== Serum proteome of mice after gastric Helicobacter pylori infection versus water-gavaged controls ==

Mice were gavaged with the Helicobacter pylori Sydney strain every two days for four weeks to induce gastric premalignant lesions, and controls received water. Serum was depleted of its most abundant proteins and analysed by label-free LC-MS/MS. H. pylori colonises the gastric mucosa and causes chronic inflammation, the first step in the cascade towards gastric cancer.

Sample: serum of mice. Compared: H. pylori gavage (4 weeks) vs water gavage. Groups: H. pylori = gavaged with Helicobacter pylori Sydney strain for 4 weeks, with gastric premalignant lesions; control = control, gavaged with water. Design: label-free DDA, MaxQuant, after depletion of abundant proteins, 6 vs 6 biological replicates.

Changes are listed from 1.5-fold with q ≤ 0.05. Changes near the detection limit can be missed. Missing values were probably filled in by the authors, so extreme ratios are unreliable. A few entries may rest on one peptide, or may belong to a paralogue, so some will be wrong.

Of 785 proteins compared, 51 were higher and 47 lower in “H. pylori” than in “control”.

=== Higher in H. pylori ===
• Ighg1  220×, 6/6 agree
• Immunoglobulin J chain (Jchain)  120×, 6/6 agree
• CD5 antigen-like (Cd5l)  60×, 6/6 agree
• Immunoglobulin kappa constant (Igkc)  25×, 6/6 agree
• Immunoglobulin heavy constant mu (Ighm)  25×, 6/6 agree
• Hsc70-interacting protein (St13)  22×, 6/6 agree
• Platelet-activating factor acetylhydrolase IB subunit alpha2 (Pafah1b2)  22×, 6/6 agree
• Heat shock protein 105 kDa (Hsph1)  18×, 6/6 agree
• Out at first protein homolog (Oaf)  18×, 6/6 agree
• Docking protein 2 (Dok2)  12×, 6/6 agree
• Lactotransferrin (Ltf)  8.6×, 6/6 agree
• Serum amyloid P-component (Apcs)  5.6×, 6/6 agree
• Neutrophil gelatinase-associated lipocalin (Lcn2)  5.5×, 6/6 agree
• SPARC (Sparc)  4.9×, 6/6 agree
• Cathepsin S (Ctss)  2.9×, 6/6 agree
• Nucleobindin-1 (Nucb1)  2.8×, 5/6 agree
• Lipopolysaccharide-binding protein (Lbp)  2.7×, 6/6 agree
• GDH/6PGL endoplasmic bifunctional protein (H6pd)  2.6×, 6/6 agree
• Ribonuclease 4 (Rnase4)  2.4×, 6/6 agree
• Proteasome subunit beta type-10 (Psmb10)  2.3×, 6/6 agree
• Collagen alpha-1(XI) chain (Col11a1)  2.3×, 6/6 agree
• Galectin-3-binding protein (Lgals3bp)  2.2×, 6/6 agree
• Carboxypeptidase B2 (Cpb2)  2.2×, 6/6 agree
• Ferritin light chain 1 (Ftl1)  2.2×, 6/6 agree
• C-reactive protein (Crp)  2.2×, 6/6 agree
• Thyroxine-binding globulin (Serpina7)  2.1×, 6/6 agree
• Osteopontin (Spp1)  2.1×, 6/6 agree
• Collagen alpha-1(V) chain (Col5a1)  2.1×, 6/6 agree
• Transforming growth factor-beta-induced protein ig-h3 (Tgfbi)  2×, 6/6 agree
• Properdin (Cfp)  2×, 6/6 agree
• Fetuin-B (Fetub)  2×, 6/6 agree
• Proteasome subunit beta type-8 (Psmb8)  1.9×, 6/6 agree
• Plastin-2 (Lcp1)  1.9×, 6/6 agree
• Proteasome activator complex subunit 1 (Psme1)  1.9×, 6/6 agree
• Aldehyde dehydrogenase 1A1 (Aldh1a1)  1.9×, 6/6 agree
• Protein AMBP (Ambp)  1.9×, 6/6 agree
• Macrophage mannose receptor 1 (Mrc1)  1.8×, 6/6 agree
• Beta-1,4 N-acetylgalactosaminyltransferase 1 (B4galnt1)  1.8×, 6/6 agree
• EGF-containing fibulin-like extracellular matrix protein 1 (Efemp1)  1.8×, 6/6 agree
• Vascular cell adhesion protein 1 (Vcam1)  1.8×, 6/6 agree
• Inter-alpha-trypsin inhibitor heavy chain H3 (Itih3)  1.8×, 6/6 agree
• Extracellular matrix protein 1 (Ecm1)  1.7×, 6/6 agree
• Serine protease inhibitor A3M (Serpina3m)  1.6×, 6/6 agree
• Fibronectin (Fn1)  1.6×, 5/6 agree
• 14-3-3 protein eta (Ywhah)  1.6×, 6/6 agree
• Histidine-rich glycoprotein (Hrg)  1.6×, 6/6 agree
• Cathepsin Z (Ctsz)  1.6×, 6/6 agree
• Macrophage colony-stimulating factor 1 receptor (Csf1r)  1.6×, 6/6 agree
• Progranulin (Grn)  1.5×, 6/6 agree
• Uteroglobin (Scgb1a1)  1.5×, 6/6 agree
• Proteasome subunit beta type-2 (Psmb2)  1.5×, 6/6 agree

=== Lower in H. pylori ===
• Collagen alpha-2(I) chain (Col1a2)  33×, 6/6 agree
• Semaphorin-3F (Sema3f)  16×, 6/6 agree
• Collagen alpha-1(I) chain (Col1a1)  16×, 6/6 agree
• Serine protease inhibitor A3A (Serpina3a)  9.9×, 6/6 agree
• Amyloid-beta precursor protein (App)  6.8×, 6/6 agree
• Collagen alpha-1(III) chain (Col3a1)  6.4×, 6/6 agree
• Apolipoprotein C-I (Apoc1)  5.6×, 6/6 agree
• Plexin-B2 (Plxnb2)  5×, 6/6 agree
• BTB/POZ domain-containing protein KCTD12 (Kctd12)  4.9×, 6/6 agree
• Regenerating islet-derived protein 3-beta (Reg3b)  4.5×, 6/6 agree
• Prolyl endopeptidase FAP (Fap)  4.2×, 6/6 agree
• Lithostathine-1 (Reg1)  4.2×, 6/6 agree
• Peptidoglycan recognition protein 1 (Pglyrp1)  4.2×, 6/6 agree
• Peptidyl-prolyl cis-trans isomerase C (Ppic)  4.2×, 6/6 agree
• Leukemia inhibitory factor receptor (Lifr)  3.9×, 6/6 agree
• Periostin (Postn)  3.4×, 6/6 agree
• Odorant-binding protein 1b (Obp1b)  3.1×, 6/6 agree
• Anthrax toxin receptor 2 (Antxr2)  3×, 6/6 agree
• Thrombospondin-4 (Thbs4)  3×, 6/6 agree
• Apolipoprotein C-III (Apoc3)  3×, 6/6 agree
• Apolipoprotein C-IV (Apoc4)  2.9×, 6/6 agree
• Ras-related protein Rab-11B (Rab11b)  2.7×, 6/6 agree
• Retinol-binding protein 4 (Rbp4)  2.6×, 6/6 agree
• C-type lectin domain family 11 member A (Clec11a)  2.3×, 6/6 agree
• Apolipoprotein E (Apoe)  2.3×, 6/6 agree
• Integrin beta-1 (Itgb1)  2.2×, 6/6 agree
• Ras suppressor protein 1 (Rsu1)  2.2×, 6/6 agree
• Collagen alpha-1(XII) chain (Col12a1)  2.2×, 6/6 agree
• Ras-related protein Rap-1b (Rap1b)  2×, 6/6 agree
• Hepatic triacylglycerol lipase (Lipc)  1.9×, 6/6 agree
• Elongation factor 1-alpha 1 (Eef1a1)  1.9×, 6/6 agree
• Peroxiredoxin-2 (Prdx2)  1.8×, 6/6 agree
• Nucleoside diphosphate kinase A (Nme1)  1.8×, 6/6 agree
• Vasorin (Vasn)  1.7×, 6/6 agree
• Calmodulin-3 (Calm3)  1.7×, 6/6 agree
• Platelet-derived growth factor receptor alpha (Pdgfra)  1.7×, 6/6 agree
• Microtubule-associated protein RP/EB family member 1 (Mapre1)  1.7×, 6/6 agree
• Apolipoprotein A-II (Apoa2)  1.6×, 6/6 agree
• Platelet glycoprotein VI (Gp6)  1.6×, 6/6 agree
• Cell growth regulator with EF hand domain protein 1 (Cgref1)  1.6×, 6/6 agree
• Hemoglobin subunit alpha (Hba)  1.6×, 6/6 agree
• Prenylcysteine oxidase 1 (Pcyox1)  1.6×, 6/6 agree
• Rab GDP dissociation inhibitor beta (Gdi2)  1.5×, 6/6 agree
• Phospholipid transfer protein (Pltp)  1.5×, 6/6 agree
• Hemoglobin subunit beta-1 (Hbb-b1)  1.5×, 6/6 agree
• Protein disulfide-isomerase A3 (Pdia3)  1.5×, 6/6 agree
• Rho GDP-dissociation inhibitor 2 (Arhgdib)  1.5×, 6/6 agree

Immunoglobulin chains (IgG1 heavy chain, J chain, kappa constant region, IgM heavy chain) rise most strongly, together with innate and acute-phase proteins such as CD5L, lipocalin-2, LPS-binding protein, C-reactive protein, serum amyloid P and lactotransferrin. This fits an antibody and inflammatory response to the bacterium. The depletion column removes IgG, so immunoglobulin folds may be exaggerated where higher antibody levels exceed its capacity. Fibrillar collagens (types I and III), periostin, FAP and apolipoproteins C-I, C-III and E are lower in infected mice.